# ACBD5 (Acyl-CoA-binding domain-containing protein 5), Cavia porcellus [XP_013000467.1]

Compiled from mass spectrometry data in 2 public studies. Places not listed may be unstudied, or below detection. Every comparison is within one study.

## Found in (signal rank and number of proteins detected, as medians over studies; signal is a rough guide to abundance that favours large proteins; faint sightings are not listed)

  retina  rank 2200 of 6600 (1 study)
  sclera  rank 3300 of 6100 (1 study)

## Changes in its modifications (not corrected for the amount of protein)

  S332 phosphorylation (XP_013000467.1): left ventricle free wall of guinea pig hearts; aortic constriction plus isoproterenol heart failure vs sham control: 2.1x higher (n=4)
  S332 phosphorylation (XP_013000467.1): left ventricle free wall of guinea pig hearts; SB p38 inhibitor treatment vs no inhibitor, both in aortic constriction plus isoproterenol heart failure: 2x lower (n=4)